**Proteins co-purifying with Atg1-3GFP from phosphate-starved Saccharomyces cerevisiae**

Atg1 is the kinase at the core of the yeast Atg1 kinase complex, which starts autophagy. Here Atg1 carrying three GFP tags was pulled down with anti-GFP from baker's yeast starved of phosphate for 8 hours and compared with pull-downs of GFP alone. Pho81 is a phosphate-sensing protein with an SPX domain, best known as an inhibitor of the Pho80–Pho85 cyclin-dependent kinase.

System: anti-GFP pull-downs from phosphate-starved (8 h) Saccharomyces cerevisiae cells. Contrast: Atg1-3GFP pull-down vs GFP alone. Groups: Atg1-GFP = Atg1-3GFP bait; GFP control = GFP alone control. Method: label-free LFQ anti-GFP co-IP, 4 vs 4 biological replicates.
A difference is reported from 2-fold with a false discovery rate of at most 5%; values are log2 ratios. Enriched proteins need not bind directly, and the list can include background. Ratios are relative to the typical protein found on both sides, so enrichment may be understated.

Of 1031 proteins tested, 13 were enriched.

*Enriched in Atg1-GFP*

| symbol | log2 fold change | replicates agreeing |
| --- | --- | --- |
| ATG1 | +10.1 | 4/4 |
| DLD1 | +2.6 | 4/4 |
| PHO81 | +2.3 | 4/4 |
| ERG9 | +2.1 | 4/4 |

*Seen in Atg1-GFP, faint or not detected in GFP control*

| gene | replicates detected |
| --- | --- |
| ATG11 | 4/4 |
| ATG17 | 4/4 |
| ATG31 | 4/4 |
| ATG29 | 4/4 |
| ATG8 | 4/4 |
| COT1 | 4/4 |
| ATG34 | 4/4 |
| YDR341C | 4/4 |
| GGC1 | 4/4 |

The Atg1 complex subunits Atg11, Atg17, Atg29 and Atg31 were detected only with the Atg1 bait, together with Atg8 and the Cvt-type receptor Atg34. Pho81 is enriched about 5-fold. A few mitochondrial and ER membrane proteins, such as DLD1, GGC1 and ERG9, are also enriched and may reflect co-purifying membranes rather than direct partners.